**A0A0K8RH73 – putative ribosomal protein l12 in Ixodes ricinus**

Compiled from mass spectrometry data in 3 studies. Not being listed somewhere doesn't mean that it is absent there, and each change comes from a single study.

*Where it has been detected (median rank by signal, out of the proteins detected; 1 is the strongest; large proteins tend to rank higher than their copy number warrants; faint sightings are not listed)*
* midgut	rank 190 of 800 (3 studies, 120 to 240)

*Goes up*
* 1 day of feeding vs unfed [midgut of adult female Ixodes ricinus ticks]: 2x (n=3)
* 3 days of feeding vs unfed [midgut of adult female Ixodes ricinus ticks]: 2x (n=3)

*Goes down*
* 4 days after detachment vs unfed [midgut of adult female Ixodes ricinus ticks]: 1.6x (n=3)
* 6 days after detachment vs unfed [midgut of adult female Ixodes ricinus ticks]: 1.6x (n=3)
* 11 days after detachment vs unfed [midgut of adult female Ixodes ricinus ticks]: 2.1x (n=3)